**Rattus norvegicus Adh5 Alcohol dehydrogenase class-3**

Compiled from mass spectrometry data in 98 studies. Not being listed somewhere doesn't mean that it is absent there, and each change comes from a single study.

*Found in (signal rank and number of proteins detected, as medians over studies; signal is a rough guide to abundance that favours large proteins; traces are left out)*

oligodendrocyte precursor cells — #120 of 3400 (1 study)
thymus — #280 of 3800 (1 study)
cerebellar white matter — #410 of 4900 (1 study)
left atrium — #460 of 5600 (1 study)
right atrium — #470 of 5700 (1 study)
neurointermediate lobe of pituitary — #560 of 7800 (1 study)
cerebellum molecular layer — #460 of 5100 (1 study)
colon — #290 of 1800 (1 study)
medial amygdala — #460 of 4500 (1 study)
medial prefrontal cortex — #480 of 4500 (1 study)
left ventricle — #530 of 5400 (1 study)
ovary — #360 of 2400 (1 study)
primary hepatocytes — #360 of 2200 (1 study)
submandibular gland — #530 of 4700 (1 study)
PC12 cells — #470 of 3600 (3 studies, 370 to 570)
retina — #180 of 520 (2 studies, 120 to 240)
liver — #420 of 2700 (12 studies, middle half 300 to 540)
hippocampus — #580 of 4800 (7 studies, 420 to 710)
frontal cortex — #660 of 5800 (2 studies, 470 to 840)
right ventricle — #500 of 3200 (2 studies, 440 to 560)
testis — #540 of 3000 (4 studies, 490 to 810)
heart left ventricle — #570 of 3300 (4 studies, 340 to 680)
NR8383 cells — #780 of 6000 (1 study)
ependymal cells — #340 of 1100 (1 study)
kidney — #660 of 4000 (6 studies, 560 to 770)
cortical neurons — #610 of 3300 (2 studies, 410 to 810)
lung — #760 of 5100 (3 studies, 550 to 780)
heart — #590 of 3100 (12 studies, middle half 520 to 660)
muscle — #420 of 1400 (1 study)
nucleus accumbens — #850 of 5900 (2 studies, 560 to 1100)
spinal cord — #830 of 5500 (4 studies, 390 to 3600)
bronchoalveolar lavage fluid — #380 of 1100 (1 study)
INS-1E cells — #940 of 6300 (2 studies, 750 to 1100)
brain — #670 of 3000 (8 studies, middle half 610 to 740)
neocortex — #710 of 3300 (1 study)
Sertoli cells — #830 of 4400 (1 study)
skeletal muscle — #650 of 2600 (2 studies, 500 to 790)
INS-1 832/13 cells — #740 of 3200 (1 study)
spermatocytes — #860 of 4300 (1 study)
kidney tubules — #1000 of 5900 (1 study)
glomerulus — #1100 of 6200 (1 study)
cochlea — #620 of 2000 (1 study)
heart ventricle — #650 of 2100 (1 study)
spleen — #720 of 2600 (1 study)
bone marrow mesenchymal stromal cells — #1200 of 7300 (1 study)
visual cortex — #640 of 1900 (1 study)
INS-1 cells — #1000 of 5000 (1 study)
astrocytes — #890 of 3700 (1 study)
RCS cells — #860 of 3400 (1 study)
lateral septum — #910 of 3800 (1 study)
spermatids — #990 of 4200 (1 study)
cardiomyocytes — #980 of 3500 (4 studies, 650 to 1500)
cardiomyocyte-neuron co-culture — #920 of 2500 (1 study)
urine — #850 of 1900 (1 study)
prostate — #1300 of 3900 (1 study)
plantaris muscle — #720 of 1100 (1 study)
cultured neuronal cells — #1700 of 6300 (1 study)
cardiac fibroblasts — #1200 of 2800 (1 study)
heart primordium — #2000 of 7200 (1 study)
spinal dorsal horn — #1200 of 1700 (1 study)
primitive heart tube — #2400 of 7100 (1 study)
atrial cardiomyocytes — #2000 of 4400 (1 study)

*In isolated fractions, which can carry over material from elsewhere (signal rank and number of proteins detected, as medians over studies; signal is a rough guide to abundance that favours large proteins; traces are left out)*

INS-1E cells, cytoplasm — #320 of 6800 (1 study)
primary hepatocytes, culture medium — #180 of 720 (1 study)
juxtamedullary renal cortex, depleted of abundant proteins — #260 of 1500 (1 study)
outer renal cortex, depleted of abundant proteins — #270 of 1500 (1 study)
frontal cortex, synaptosomes — #820 of 6700 (1 study)
PC12 cells, culture medium — #440 of 1900 (1 study)
liver, microsomes — #800 of 5400 (1 study)
striatum, membranes — #670 of 2400 (1 study)
cultured neuronal cells, culture medium — #810 of 2900 (1 study)
hippocampus, synaptoneurosomes — #960 of 3800 (1 study)

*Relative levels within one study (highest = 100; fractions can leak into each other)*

liver 100, skeletal muscle 52, brain 49, testis 49, down to spleen 27
fractions of INS-1E cells: cytoplasm 100, whole 29, nucleus 1, membranes 1

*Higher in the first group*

3 days of differentiation vs undifferentiated myoblasts [membrane-enriched fraction of rat L6 myoblast cell line differentiated into myotubes]: 1.5× (n=3)
7-day myotubes vs undifferentiated myoblasts [membrane-enriched fraction of rat L6 myoblast cell line differentiated into myotubes]: 2.2× (n=3)
morphine (10 mg/kg daily, 10 days) vs saline control [liver microsomal fraction of adult male Wistar rats]: 1.7× (n=3)
cryoapplication spinal cord injury site vs intact (15 h) [spinal cord of adult Sprague-Dawley rats]: 1.7× (n=2)

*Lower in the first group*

angiotumoroid (tumor cells plus microvascular fragments) vs tumor cell spheroid [angiotumoroids of primary rat breast tumor cells co-cultured with adipose-derived microvascular fragments in low-attachment culture vs spheroids of primary rat breast tumor cells grown in low-attachment culture]: 1.6× (n=4)
bile acid diet (1% w/w, 10 days) vs control diet [colonic epithelial cells isolated from male Wistar Munich rats]: 1.6× (n=5)

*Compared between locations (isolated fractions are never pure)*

brain vs liver [Rattus norvegicus]: 1.6× lower (n=3)
cytoplasm vs total lysate [Rattus norvegicus INS-1E cells]: 2.5× higher (n=3)
membrane fraction vs total lysate [Rattus norvegicus INS-1E cells]: 85× lower (n=3)
nucleus vs total lysate [Rattus norvegicus INS-1E cells]: 43× lower (n=3)
kidney vs liver [Rattus norvegicus]: 2× lower (n=3)
skeletal muscle vs liver, both fresh frozen [Rattus norvegicus]: 2.9× lower (n=4)
testis vs liver, both fresh frozen [Rattus norvegicus]: 3.1× lower (n=4)
testis vs liver [Rattus norvegicus]: 1.7× lower (n=3)